# Hmgcl (Hydroxymethylglutaryl-CoA lyase), Drosophila melanogaster

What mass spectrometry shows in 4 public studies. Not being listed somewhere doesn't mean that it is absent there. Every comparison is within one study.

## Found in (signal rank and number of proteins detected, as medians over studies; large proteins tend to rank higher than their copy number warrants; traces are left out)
prepupa [#1300 of 6900 (1 study)]
larva [#1900 of 5100 (2 studies, 770 to 3100)]
testis [#4000 of 5700 (1 study)]

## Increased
additional heterozygous Xrp1 M2-73 mutation vs RpS3 heterozygous mutant alone [wing imaginal discs of third-instar larvae of Drosophila melanogaster]: 1.7× (n=3)